## Polar metabolites in mouse hind-limb soft tissue sarcoma compared with skeletal muscle (HILIC, negative mode)

Soft tissue sarcomas were induced in the mouse gastrocnemius by 4-hydroxytamoxifen. The drug activates Cre in Pax7-expressing muscle progenitor cells, deleting p53 and switching on oncogenic Nras G12D. After a 6-hour fast, tumours and skeletal muscle were harvested and their polar metabolites compared by HILIC LC-MS in negative ion mode.

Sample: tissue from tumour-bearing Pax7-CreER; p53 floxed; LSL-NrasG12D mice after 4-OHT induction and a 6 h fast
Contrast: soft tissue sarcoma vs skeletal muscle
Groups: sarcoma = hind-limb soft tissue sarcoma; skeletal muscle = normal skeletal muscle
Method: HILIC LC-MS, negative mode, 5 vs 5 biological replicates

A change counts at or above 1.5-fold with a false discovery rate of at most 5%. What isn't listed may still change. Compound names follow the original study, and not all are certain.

Of 151 compounds compared, 3 were higher and none lower in “sarcoma” than in “skeletal muscle”.

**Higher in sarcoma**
Hypoxanthine — 2.3-fold, q=0.01
Xanthine — 1.9-fold, q=0.03
Inosine — 1.8-fold, q=0.04

Inosine, hypoxanthine and xanthine are consecutive steps in the breakdown of adenine nucleotides toward uric acid, and all three are higher in the tumours. Such a rise can reflect poorly perfused, hypoxic tumour tissue, but it can also build up while tissue sits before freezing. Tumours grown inside muscle carry muscle tissue with them, which may blunt other differences from muscle.